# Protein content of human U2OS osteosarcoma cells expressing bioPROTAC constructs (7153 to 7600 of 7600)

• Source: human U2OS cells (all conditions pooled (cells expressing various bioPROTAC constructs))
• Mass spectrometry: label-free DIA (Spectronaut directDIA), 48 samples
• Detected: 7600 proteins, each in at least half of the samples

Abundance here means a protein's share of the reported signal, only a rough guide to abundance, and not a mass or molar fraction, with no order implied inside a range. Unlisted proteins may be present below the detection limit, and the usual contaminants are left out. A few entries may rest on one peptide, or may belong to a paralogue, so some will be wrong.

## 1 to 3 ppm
Gene,Accession,Protein name
ACAP3,Q96P50,"Arf-GAP with coiled-coil, ANK repeat and PH domain-containing protein 3"
ACOT8,O14734,Acyl-coenzyme A thioesterase 8
ACP6,Q9NPH0,Lysophosphatidic acid phosphatase type 6
ACSS3,Q9H6R3,"Acyl-CoA synthetase short-chain family member 3, mitochondrial"
ADAM19,Q9H013,Disintegrin and metalloproteinase domain-containing protein 19
ADCY7,P51828,Adenylate cyclase type 7
ADGRB1,O14514,Adhesion G protein-coupled receptor B1
AGAP1,Q9UPQ3,"Arf-GAP with GTPase, ANK repeat and PH domain-containing protein 1"
AGFG2,O95081,Arf-GAP domain and FG repeat-containing protein 2
ALKBH6,Q3KRA9,Probable RNA/DNA demethylase ALKBH6
ALPK2,Q86TB3,Alpha-protein kinase 2
ALPP,P05187,"Alkaline phosphatase, placental type"
ANKRD1,Q15327,Ankyrin repeat domain-containing protein 1
ANKRD10,Q9NXR5,Ankyrin repeat domain-containing protein 10
ANKRD12,Q6UB98,Ankyrin repeat domain-containing protein 12
ANKRD13A,Q8IZ07,Ankyrin repeat domain-containing protein 13A
AOX1,Q06278,Aldehyde oxidase
APOBEC3C,Q9NRW3,DNA dC->dU-editing enzyme APOBEC-3C
AR,P10275,Androgen receptor
ARAP2,Q8WZ64,"Arf-GAP with Rho-GAP domain, ANK repeat and PH domain-containing protein 2"
ARHGAP23,Q9P227,Rho GTPase-activating protein 23
ARHGAP32,A7KAX9,Rho GTPase-activating protein 32
ARHGDIB,P52566,Rho GDP-dissociation inhibitor 2
ARMCX5,Q6P1M9,Armadillo repeat-containing X-linked protein 5
ASB3,Q9Y575,Ankyrin repeat and SOCS box protein 3
ATP9B,O43861,Probable phospholipid-transporting ATPase IIB
BAZ2B,Q9UIF8,Bromodomain adjacent to zinc finger domain protein 2B
BBC3,Q9BXH1,"Bcl-2-binding component 3, isoforms 1/2"
BICRA,Q9NZM4,BRD4-interacting chromatin-remodeling complex-associated protein
BLOC1S6,Q9UL45,Biogenesis of lysosome-related organelles complex 1 subunit 6
BLTP2,Q14667,Bridge-like lipid transfer protein family member 2
BMPR1A,P36894,Bone morphogenetic protein receptor type-1A
BOK,Q9UMX3,Bcl-2-related ovarian killer protein
BPGM,P07738,Bisphosphoglycerate mutase
BRWD3,Q6RI45,Bromodomain and WD repeat-containing protein 3
BTBD1,Q9H0C5,BTB/POZ domain-containing protein 1
BTBD9,Q96Q07,BTB/POZ domain-containing protein 9
BTG3,Q14201,Protein BTG3
C1orf21,Q9H246,Uncharacterized protein C1orf21
C2orf76,Q3KRA6,UPF0538 protein C2orf76
CA12,O43570,Carbonic anhydrase 12
CAB39L,Q9H9S4,Calcium-binding protein 39-like
CACHD1,Q5VU97,VWFA and cache domain-containing protein 1
CAMK4,Q16566,Calcium/calmodulin-dependent protein kinase type IV
CAMKMT,Q7Z624,Calmodulin-lysine N-methyltransferase
CAMSAP3,Q9P1Y5,Calmodulin-regulated spectrin-associated protein 3
CARD11,Q9BXL7,Caspase recruitment domain-containing protein 11
CASP9,P55211,Caspase-9
CBY1,Q9Y3M2,Protein chibby homolog 1
CC2D2A,Q9P2K1,Coiled-coil and C2 domain-containing protein 2A
CCDC110,Q8TBZ0,Coiled-coil domain-containing protein 110
CCDC28A,Q8IWP9,Coiled-coil domain-containing protein 28A
CCL3/CCL23/CCL15,P10147,C-C motif chemokine 3
CDC42BPG,Q6DT37,Serine/threonine-protein kinase MRCK gamma
CDC42SE2,Q9NRR3,CDC42 small effector protein 2
CDH13,P55290,Cadherin-13
CDK14,O94921,Cyclin-dependent kinase 14
CDKN2D,P55273,Cyclin-dependent kinase 4 inhibitor D
CDO1,Q16878,Cysteine dioxygenase type 1
CDR2L,Q86X02,Cerebellar degeneration-related protein 2-like
CEP112,Q8N8E3,Centrosomal protein of 112 kDa
CEP120,Q8N960,Centrosomal protein of 120 kDa
CEP63,Q96MT8,Centrosomal protein of 63 kDa
CEP89,Q96ST8,Centrosomal protein of 89 kDa
CERCAM,Q5T4B2,Inactive glycosyltransferase 25 family member 3
CFAP410,O43822,Cilia- and flagella-associated protein 410
CFAP61,Q8NHU2,Cilia- and flagella-associated protein 61
CGRRF1,Q99675,Cell growth regulator with RING finger domain protein 1
CHCHD7,Q9BUK0,Coiled-coil-helix-coiled-coil-helix domain-containing protein 7
CIBAR1,A1XBS5,CBY1-interacting BAR domain-containing protein 1
CNNM2,Q9H8M5,Metal transporter CNNM2
COL11A1,P12107,Collagen alpha-1(XI) chain
COL22A1,Q8NFW1,Collagen alpha-1(XXII) chain
COL3A1,P02461,Collagen alpha-1(III) chain
COX11,Q9Y6N1,"Cytochrome c oxidase assembly protein COX11, mitochondrial"
CPE,P16870,Carboxypeptidase E
CRAT,P43155,Carnitine O-acetyltransferase
CSPP1,Q1MSJ5,Centrosome and spindle pole-associated protein 1
CXCL14,O95715,C-X-C motif chemokine 14
CYP4F11,Q9HBI6,Cytochrome P450 4F11
CYRIA,Q9H0Q0,CYFIP-related Rac1 interactor A
CYTH1,Q15438,Cytohesin-1
CYTH2,Q99418,Cytohesin-2
DALRD3,Q5D0E6,DALR anticodon-binding domain-containing protein 3
DEPDC1,Q5TB30,DEP domain-containing protein 1A
DEPDC5,O75140,GATOR1 complex protein DEPDC5
DLC1,Q96QB1,Rho GTPase-activating protein 7
DNAJB9,Q9UBS3,DnaJ homolog subfamily B member 9
DNAJC5,Q9H3Z4,DnaJ homolog subfamily C member 5
DOCK9,Q9BZ29,Dedicator of cytokinesis protein 9
DOLPP1,Q86YN1,Dolichyldiphosphatase 1
DPH7,Q9BTV6,Diphthine methyltransferase
DTD2,Q96FN9,D-aminoacyl-tRNA deacylase 2
DYRK1A,Q13627,Dual specificity tyrosine-phosphorylation-regulated kinase 1A
E2F6,O75461,Transcription factor E2F6
E4F1,Q66K89,Transcription factor E4F1
EDEM1,Q92611,ER degradation-enhancing alpha-mannosidase-like protein 1
EGFL7,Q9UHF1,Epidermal growth factor-like protein 7
EGR1,P18146,Early growth response protein 1
ELOVL7,A1L3X0,Very long chain fatty acid elongase 7
ENTPD5,O75356,Nucleoside diphosphate phosphatase ENTPD5
ENTR1,Q96C92,Endosome-associated-trafficking regulator 1
EPB41L4B,Q9H329,Band 4.1-like protein 4B
EPG5,Q9HCE0,Ectopic P granules protein 5 homolog
ESRRA,P11474,Steroid hormone receptor ERR1
EXO1,Q9UQ84,Exonuclease 1
EXT1,Q16394,Exostosin-1
EYA3,Q99504,Protein phosphatase EYA3
FAM117B,Q6P1L5,Protein FAM117B
FAM118A,Q9NWS6,Protein FAM118A
FAM210B,Q96KR6,"Protein FAM210B, mitochondrial"
FAM53C,Q9NYF3,Protein FAM53C
FAM76A,Q8TAV0,Protein FAM76A
FBN1,P35555,Fibrillin-1
FBXL17,Q9UF56,F-box/LRR-repeat protein 17
FBXO2,Q9UK22,F-box only protein 2
FCHO1,O14526,F-BAR domain only protein 1
FEM1C/FEM1A,Q96JP0,Protein fem-1 homolog C
FIBCD1,Q8N539,Fibrinogen C domain-containing protein 1
FKBP1B,P68106,Peptidyl-prolyl cis-trans isomerase FKBP1B
FSCN2,O14926,Fascin-2
FZD1,Q9UP38,Frizzled-1
FZD3,Q9NPG1,Frizzled-3
G2E3,Q7L622,G2/M phase-specific E3 ubiquitin-protein ligase
G6PC3,Q9BUM1,Glucose-6-phosphatase 3
GABRB3,P28472,Gamma-aminobutyric acid receptor subunit beta-3
GEMIN7,Q9H840,Gem-associated protein 7
GEN1,Q17RS7,Flap endonuclease GEN homolog 1
GLI3,P10071,Transcriptional activator GLI3
GNG7,O60262,Guanine nucleotide-binding protein G(I)/G(S)/G(O) subunit gamma-7
GON4L,Q3T8J9,GON-4-like protein
GORAB,Q5T7V8,RAB6-interacting golgin
GORASP1,Q9BQQ3,Golgi reassembly-stacking protein 1
GPANK1,O95872,G patch domain and ankyrin repeat-containing protein 1
GPAT2,Q6NUI2,"Glycerol-3-phosphate acyltransferase 2, mitochondrial"
GPATCH2L,Q9NWQ4,G patch domain-containing protein 2-like
GPC4,O75487,Glypican-4
GPN2,Q9H9Y4,GPN-loop GTPase 2
GTDC1,Q4AE62,tRNA-queuosine alpha-mannosyltransferase
GTF2H3,Q13889,General transcription factor IIH subunit 3
HAUS1,Q96CS2,HAUS augmin-like complex subunit 1
HECTD4,Q9Y4D8,Probable E3 ubiquitin-protein ligase HECTD4
HERC3,Q15034,Probable E3 ubiquitin-protein ligase HERC3
HMGN2,P05204,Non-histone chromosomal protein HMG-17
HMGXB3,Q12766,HMG domain-containing protein 3
HPS3,Q969F9,BLOC-2 complex member HPS3
HSD17B8,Q92506,(3R)-3-hydroxyacyl-CoA dehydrogenase
HSF2,Q03933,Heat shock factor protein 2
HSP90AA4P,Q58FG1,Putative heat shock protein HSP 90-alpha A4
ID3,Q02535,DNA-binding protein inhibitor ID-3
IFI44,Q8TCB0,Interferon-induced protein 44
IFNGR1,P15260,Interferon gamma receptor 1
IFT140,Q96RY7,Intraflagellar transport protein 140 homolog
IFT20,Q8IY31,Intraflagellar transport protein 20 homolog
IFT56,A0AVF1,Intraflagellar transport protein 56
IFT70A,Q86WT1,Intraflagellar transport protein 70A
IL7R,P16871,Interleukin-7 receptor subunit alpha
IQCJ-SCHIP1/SCHIP1,B3KU38,IQCJ-SCHIP1 readthrough transcript protein
ITPRIPL2,Q3MIP1,"Inositol 1,4,5-trisphosphate receptor-interacting protein-like 2"
JRKL,Q9Y4A0,Jerky protein homolog-like
KCNK1,O00180,Potassium channel subfamily K member 1
KCTD17,Q8N5Z5,BTB/POZ domain-containing protein KCTD17
KIAA0232,Q92628,Uncharacterized protein KIAA0232
KIF16B,Q96L93,Kinesin-like protein KIF16B
KIF1A,Q12756,Kinesin-like protein KIF1A
KIFC3,Q9BVG8,Kinesin-like protein KIFC3
KLB,Q86Z14,Beta-klotho
KLHL21,Q9UJP4,Kelch-like protein 21
KLHL29,Q96CT2,Kelch-like protein 29
KLHL8,Q9P2G9,Kelch-like protein 8
KLK6,Q92876,Kallikrein-6
KMT2B,Q9UMN6,Histone-lysine N-methyltransferase 2B
KMT5B,Q4FZB7,Histone-lysine N-methyltransferase KMT5B
LAGE3,Q14657,EKC/KEOPS complex subunit LAGE3
LCOR,Q96JN0,Ligand-dependent corepressor
LDB1,Q86U70,LIM domain-binding protein 1
LIPT1,Q9Y234,"Lipoyl amidotransferase LIPT1, mitochondrial"
LMBRD2,Q68DH5,G-protein coupled receptor-associated protein LMBRD2
LOXL2,Q9Y4K0,Lysyl oxidase homolog 2
LPIN3,Q9BQK8,Phosphatidate phosphatase LPIN3
LRP8,Q14114,Low-density lipoprotein receptor-related protein 8
LRRC41,Q15345,Leucine-rich repeat-containing protein 41
LRRC45,Q96CN5,Leucine-rich repeat-containing protein 45
LSM12,Q3MHD2,Protein LSM12
LTBP1,Q14766,Latent-transforming growth factor beta-binding protein 1
LTBP2,Q14767,Latent-transforming growth factor beta-binding protein 2
LY6K,Q17RY6,Lymphocyte antigen 6K
LYPLAL1,Q5VWZ2,Lysophospholipase-like protein 1
MACIR,Q96GV9,Macrophage immunometabolism regulator
MADD,Q8WXG6,MAP kinase-activating death domain protein
MAGEA11,P43364,Melanoma-associated antigen 11
MALSU1,Q96EH3,Mitochondrial assembly of ribosomal large subunit protein 1
MAML1,Q92585,Mastermind-like protein 1
MAST2,Q6P0Q8,Microtubule-associated serine/threonine-protein kinase 2
MAU2,Q9Y6X3,MAU2 chromatid cohesion factor homolog
MBD6,Q96DN6,Methyl-CpG-binding domain protein 6
MCRIP2,Q9BUT9,MAPK regulated corepressor interacting protein 2
MECOM,Q03112,Histone-lysine N-methyltransferase MECOM
MED11,Q9P086,Mediator of RNA polymerase II transcription subunit 11
METAP1D,Q6UB28,"Methionine aminopeptidase 1D, mitochondrial"
MEX3A,A1L020,RNA-binding protein MEX3A
MFHAS1,Q9Y4C4,Malignant fibrous histiocytoma-amplified sequence 1
MICU2,Q8IYU8,"Calcium uptake protein 2, mitochondrial"
MLXIP,Q9HAP2,MLX-interacting protein
MMACHC,Q9Y4U1,Cyanocobalamin reductase / alkylcobalamin dealkylase
MMP9,P14780,Matrix metalloproteinase-9
MNT,Q99583,Max-binding protein MNT
MPHOSPH9,Q99550,M-phase phosphoprotein 9
MT-CO3,P00414,Cytochrome c oxidase subunit 3
MT-ND5,P03915,NADH-ubiquinone oxidoreductase chain 5
MTARC1,Q5VT66,Mitochondrial amidoxime-reducing component 1
MTF1,Q14872,Metal regulatory transcription factor 1
MTURN,Q8N3F0,Maturin
MYRF,Q9Y2G1,Myelin regulatory factor
MYSM1,Q5VVJ2,Deubiquitinase MYSM1
N4BP2L2,Q92802,NEDD4-binding protein 2-like 2
NAV1,Q8NEY1,Neuron navigator 1
NBR1,Q14596,Next to BRCA1 gene 1 protein
NCF2,P19878,Neutrophil cytosol factor 2
NDEL1,Q9GZM8,Nuclear distribution protein nudE-like 1
NDUFC1,O43677,"NADH dehydrogenase [ubiquinone] 1 subunit C1, mitochondrial"
NEK3,P51956,Serine/threonine-protein kinase Nek3
NFE2L2,Q16236,Nuclear factor erythroid 2-related factor 2
NFKBIL1,Q9UBC1,NF-kappa-B inhibitor-like protein 1
NLRX1,Q86UT6,NLR family member X1
NMI,Q13287,N-myc-interactor
NPR2,P20594,Atrial natriuretic peptide receptor 2
NPRL2,Q8WTW4,GATOR1 complex protein NPRL2
NR0B1,P51843,Nuclear receptor subfamily 0 group B member 1
NR1H2/NR1H3,P55055,Oxysterols receptor LXR-beta
NRSN2,Q9GZP1,Neurensin-2
NUS1,Q96E22,Dehydrodolichyl diphosphate synthase complex subunit NUS1
NYNRIN,Q9P2P1,Protein NYNRIN
OFD1,O75665,Centriole and centriolar satellite protein OFD1
OSMR,Q99650,Oncostatin-M-specific receptor subunit beta
OTUB2,Q96DC9,Ubiquitin thioesterase OTUB2
PAAT,Q9H8K7,ATPase PAAT
PAQR7,Q86WK9,Membrane progestin receptor alpha
PDE8A,O60658,"High affinity cAMP-specific and IBMX-insensitive 3',5'-cyclic phosphodiesterase 8A"
PEX12,O00623,Peroxisome assembly protein 12
PGGHG,Q32M88,Protein-glucosylgalactosylhydroxylysine glucosidase
PHF12,Q96QT6,PHD finger protein 12
PHF20,Q9BVI0,PHD finger protein 20
PHLDB3,Q6NSJ2,Pleckstrin homology-like domain family B member 3
PHYHD1,Q5SRE7,Phytanoyl-CoA dioxygenase domain-containing protein 1
PHYKPL,Q8IUZ5,5-phosphohydroxy-L-lysine phospho-lyase
PICK1,Q9NRD5,PRKCA-binding protein
PIGX,Q8TBF5,"GPI alpha-1,4-mannosyltransferase I, stabilizing subunit"
PIK3CD,O00329,"Phosphatidylinositol 4,5-bisphosphate 3-kinase catalytic subunit delta isoform"
PKIA,P61925,cAMP-dependent protein kinase inhibitor alpha
PLAT,P00750,Tissue-type plasminogen activator
POC1A,Q8NBT0,POC1 centriolar protein homolog A
PODXL2,Q9NZ53,Podocalyxin-like protein 2
POMGNT1,Q8WZA1,"Protein O-linked-mannose beta-1,2-N-acetylglucosaminyltransferase 1"
POP5,Q969H6,Ribonuclease P/MRP protein subunit POP5
PPP1R9A,Q9ULJ8,Neurabin-1
PRADC1,Q9BSG0,Protease-associated domain-containing protein 1
PRICKLE2,Q7Z3G6,Prickle-like protein 2
PROSER1,Q86XN7,Proline and serine-rich protein 1
PRXL2B,Q8TBF2,Prostamide/prostaglandin F synthase
PSMC3IP,Q9P2W1,Homologous-pairing protein 2 homolog
PTOV1,Q86YD1,Prostate tumor-overexpressed gene 1 protein
PTP4A1,Q93096,Protein tyrosine phosphatase type IVA 1
PTPN18,Q99952,Tyrosine-protein phosphatase non-receptor type 18
PTPN21,Q16825,Tyrosine-protein phosphatase non-receptor type 21
PTPN3,P26045,Tyrosine-protein phosphatase non-receptor type 3
PTPRS,Q13332,Receptor-type tyrosine-protein phosphatase S
PTTG1IP,P53801,Pituitary tumor-transforming gene 1 protein-interacting protein
R3HDM4,Q96D70,R3H domain-containing protein 4
RAB15,P59190,Ras-related protein Rab-15
RAD54L,Q92698,DNA repair and recombination protein RAD54-like
RAPGEF1,Q13905,Rap guanine nucleotide exchange factor 1
RASAL1,O95294,RasGAP-activating-like protein 1
RASSF5,Q8WWW0,Ras association domain-containing protein 5
RAVER2,Q9HCJ3,Ribonucleoprotein PTB-binding 2
RBL2,Q08999,Retinoblastoma-like protein 2
RBM23,Q86U06,Probable RNA-binding protein 23
RC3H2,Q9HBD1,Roquin-2
RCCD1,A6NED2,RCC1 domain-containing protein 1
RCE1,Q9Y256,CAAX prenyl protease 2
REST,Q13127,RE1-silencing transcription factor
RFWD3,Q6PCD5,E3 ubiquitin-protein ligase RFWD3
RFX7,Q2KHR2,DNA-binding protein RFX7
RFXANK,O14593,DNA-binding protein RFXANK
RGCC,Q9H4X1,Regulator of cell cycle RGCC
RIMKLB,Q9ULI2,Beta-citrylglutamate synthase B
RNFT1,Q5M7Z0,E3 ubiquitin-protein ligase RNFT1
ROR1,Q01973,Inactive tyrosine-protein kinase transmembrane receptor ROR1
RPS6KB2,Q9UBS0,Ribosomal protein S6 kinase beta-2
RPS6KC1,Q96S38,Ribosomal protein S6 kinase delta-1
S100A8,P05109,Protein S100-A8
S100A9,P06702,Protein S100-A9
S1PR3,Q99500,Sphingosine 1-phosphate receptor 3
SALL1,Q9NSC2,Sal-like protein 1
SCAND1,P57086,SCAN domain-containing protein 1
SCOC,Q9UIL1,Short coiled-coil protein
SEC14L1,Q92503,SEC14-like protein 1
SEC61A2,Q9H9S3,Protein transport protein Sec61 subunit alpha isoform 2
SEL1L3,Q68CR1,Protein sel-1 homolog 3
SELENBP1,Q13228,Methanethiol oxidase
SELENOI,Q9C0D9,Ethanolaminephosphotransferase 1
SENP2,Q9HC62,Sentrin-specific protease 2
SESN1,Q9Y6P5,Sestrin-1
SESN3,P58005,Sestrin-3
SFR1,Q86XK3,Swi5-dependent recombination DNA repair protein 1 homolog
SFT2D2,O95562,Vesicle transport protein SFT2B
SGK3,Q96BR1,Serine/threonine-protein kinase Sgk3
SGSM3,Q96HU1,Small G protein signaling modulator 3
SIRT5,Q9NXA8,"NAD-dependent protein deacylase sirtuin-5, mitochondrial"
SLC15A3,Q8IY34,Solute carrier family 15 member 3
SLC1A3,P43003,Excitatory amino acid transporter 1
SLC25A29,Q8N8R3,Mitochondrial basic amino acids transporter
SLC25A44,Q96H78,Solute carrier family 25 member 44
SLC30A5,Q8TAD4,Proton-coupled zinc antiporter SLC30A5
SLC30A6,Q6NXT4,Zinc transporter 6
SLC36A1,Q7Z2H8,Proton-coupled amino acid transporter 1
SLC39A11,Q8N1S5,Zinc transporter ZIP11
SLC7A2,P52569,Cationic amino acid transporter 2
SLC8A2,Q9UPR5,Sodium/calcium exchanger 2
SLF2,Q8IX21,SMC5-SMC6 complex localization factor protein 2
SLFN12,Q8IYM2,Ribonuclease SLFN12
SLX4IP,Q5VYV7,Protein SLX4IP
SMAGP,Q0VAQ4,Small cell adhesion glycoprotein
SMIM11,P58511,Small integral membrane protein 11
SMIM12,Q96EX1,Small integral membrane protein 12
SMOC1,Q9H4F8,SPARC-related modular calcium-binding protein 1
SMPD2,O60906,Sphingomyelin phosphodiesterase 2
SMYD3,Q9H7B4,Histone-lysine N-methyltransferase SMYD3
SNRNP35,Q16560,U11/U12 small nuclear ribonucleoprotein 35 kDa protein
SOX4,Q06945,Transcription factor SOX-4
SPANXD/SPANXC,Q9BXN6,Sperm protein associated with the nucleus on the X chromosome D
SPHK2,Q9NRA0,Sphingosine kinase 2
SPICE1,Q8N0Z3,Spindle and centriole-associated protein 1
SPRTN,Q9H040,DNA-dependent metalloprotease SPRTN
SPRYD7,Q5W111,SPRY domain-containing protein 7
SPTB,P11277,"Spectrin beta chain, erythrocytic"
SRSF8,Q9BRL6,Serine/arginine-rich splicing factor 8
SSH2,Q76I76,Protein phosphatase Slingshot homolog 2
SSX2IP,Q9Y2D8,Afadin- and alpha-actinin-binding protein
ST7,Q9NRC1,Suppressor of tumorigenicity 7 protein
STARD3,Q14849,StAR-related lipid transfer protein 3
STARD4,Q96DR4,StAR-related lipid transfer protein 4
STK17B,O94768,Serine/threonine-protein kinase 17B
STN1,Q9H668,CST complex subunit STN1
STON1,Q9Y6Q2,Stonin-1
STON2,Q8WXE9,Stonin-2
SUV39H2,Q9H5I1,Histone-lysine N-methyltransferase SUV39H2
SVBP,Q8N300,Small vasohibin-binding protein
SZT2,Q5T011,KICSTOR complex protein SZT2
TAF11,Q15544,Transcription initiation factor TFIID subunit 11
TAF13,Q15543,Transcription initiation factor TFIID subunit 13
TATDN3,Q17R31,Deoxyribonuclease TATDN3
TCF4,P15884,Transcription factor 4
TCF7L2,Q9NQB0,Transcription factor 7-like 2
TCHP,Q9BT92,Trichoplein keratin filament-binding protein
TDRD7,Q8NHU6,Tudor domain-containing protein 7
TET2,Q6N021,Methylcytosine dioxygenase TET2
TGFBI,Q15582,Transforming growth factor-beta-induced protein ig-h3
TGFBR2,P37173,TGF-beta receptor type-2
TGFBRAP1,Q8WUH2,Transforming growth factor-beta receptor-associated protein 1
THAP1,Q9NVV9,THAP domain-containing protein 1
THBS4,P35443,Thrombospondin-4
THEM6,Q8WUY1,Protein THEM6
TIFA,Q96CG3,TRAF-interacting protein with FHA domain-containing protein A
TIGD1,Q96MW7,Tigger transposable element-derived protein 1
TIMM10B,Q9Y5J6,Mitochondrial import inner membrane translocase subunit Tim10 B
TIMM17B,O60830,Mitochondrial import inner membrane translocase subunit Tim17-B
TIMP2,P16035,Metalloproteinase inhibitor 2
TMCO3,Q6UWJ1,Transmembrane and coiled-coil domain-containing protein 3
TMEM120B,A0PK00,Transmembrane protein 120B
TMEM131L,A2VDJ0,Transmembrane protein 131-like
TMEM147,Q9BVK8,BOS complex subunit TMEM147
TMEM154,Q6P9G4,Transmembrane protein 154
TMEM242,Q9NWH2,Transmembrane protein 242
TMEM39A,Q9NV64,Transmembrane protein 39A
TMEM59,Q9BXS4,Transmembrane protein 59
TNIK,Q9UKE5,TRAF2 and NCK-interacting protein kinase
TNRC6C,Q9HCJ0,Trinucleotide repeat-containing gene 6C protein
TOMM6,Q96B49,Mitochondrial import receptor subunit TOM6 homolog
TOP1MT,Q969P6,"DNA topoisomerase I, mitochondrial"
TPRXL,Q17RH7,Tetra-peptide repeat homeobox-like protein
TRAF1,Q13077,TNF receptor-associated factor 1
TRAF3,Q13114,TNF receptor-associated factor 3
TRAF3IP1,Q8TDR0,TRAF3-interacting protein 1
TRAF5,O00463,TNF receptor-associated factor 5
TRAM2,Q15035,Translocating chain-associated membrane protein 2
TRAPPC1,Q9Y5R8,Trafficking protein particle complex subunit 1
TRDMT1,O14717,tRNA (cytosine(38)-C(5))-methyltransferase
TRIB1,Q96RU8,Tribbles homolog 1
TRIM13,O60858,E3 ubiquitin-protein ligase TRIM13
TRIM14,Q14142,Tripartite motif-containing protein 14
TRIM35,Q9UPQ4,E3 ubiquitin-protein ligase TRIM35
TRIM4,Q9C037,E3 ubiquitin-protein ligase TRIM4
TRIM41,Q8WV44,E3 ubiquitin-protein ligase TRIM41
TRO,Q12816,Trophinin
TROAP,Q12815,Tastin
TSHZ3,Q63HK5,Teashirt homolog 3
TSPAN9,O75954,Tetraspanin-9
TTC12,Q9H892,Tetratricopeptide repeat protein 12
TTC9,Q92623,Tetratricopeptide repeat protein 9A
TTYH1,Q9H313,Protein tweety homolog 1
TUBD1,Q9UJT1,Tubulin delta chain
TULP3,O75386,Tubby-related protein 3
TXNIP,Q9H3M7,Thioredoxin-interacting protein
UBN2,Q6ZU65,Ubinuclein-2
UBXN8,O00124,UBX domain-containing protein 8
ULBP3,Q9BZM4,UL16-binding protein 3
UNC5B,Q8IZJ1,Netrin receptor UNC5B
UNKL,Q9H9P5,Putative E3 ubiquitin-protein ligase UNKL
USF1,P22415,Upstream stimulatory factor 1
USP27X,A6NNY8,Ubiquitin carboxyl-terminal hydrolase 27
USP30,Q70CQ3,Ubiquitin carboxyl-terminal hydrolase 30
USP37,Q86T82,Ubiquitin carboxyl-terminal hydrolase 37
USP40,Q9NVE5,Ubiquitin carboxyl-terminal hydrolase 40
VAMP4,O75379,Vesicle-associated membrane protein 4
VEZT,Q9HBM0,Vezatin
VOPP1,Q96AW1,WW domain binding protein VOPP1
VPS13D,Q5THJ4,Intermembrane lipid transfer protein VPS13D
WASF3,Q9UPY6,Actin-binding protein WASF3
WDFY2,Q96P53,WD repeat and FYVE domain-containing protein 2
WDR19,Q8NEZ3,WD repeat-containing protein 19
WDTC1,Q8N5D0,WD and tetratricopeptide repeats protein 1
WIPF1,O43516,WAS/WASL-interacting protein family member 1
WTIP,A6NIX2,Wilms tumor protein 1-interacting protein
XXYLT1,Q8NBI6,Xyloside xylosyltransferase 1
XYLT2,Q9H1B5,Xylosyltransferase 2
YAF2,Q8IY57,YY1-associated factor 2
ZBTB17,Q13105,Zinc finger and BTB domain-containing protein 17
ZBTB4,Q9P1Z0,Zinc finger and BTB domain-containing protein 4
ZC3HAV1L,Q96H79,Zinc finger CCCH-type antiviral protein 1-like
ZDHHC12,Q96GR4,Palmitoyltransferase ZDHHC12
ZDHHC2,Q9UIJ5,Palmitoyltransferase ZDHHC2
ZER1,Q7Z7L7,Protein zer-1 homolog
ZFYVE27,Q5T4F4,Protrudin
ZGRF1,Q86YA3,5'-3' DNA helicase ZGRF1
ZKSCAN7,Q9P0L1,Zinc finger protein with KRAB and SCAN domains 7
ZMYND11,Q15326,Zinc finger MYND domain-containing protein 11
ZNF319,Q9P2F9,Zinc finger protein 319
ZNF512B,Q96KM6,Zinc finger protein 512B
ZNF580,Q9UK33,Zinc finger protein 580
ZNF639,Q9UID6,Zinc finger protein 639
ZNF654,Q8IZM8,Zinc finger protein 654
ZNF689,Q96CS4,Zinc finger protein 689
ZNF696,Q9H7X3,Zinc finger protein 696
ZNF711,Q9Y462,Zinc finger protein 711
ZNF770,Q6IQ21,Zinc finger protein 770
ZNF865,P0CJ78,Zinc finger protein 865
ZSCAN23,Q3MJ62,Zinc finger and SCAN domain-containing protein 23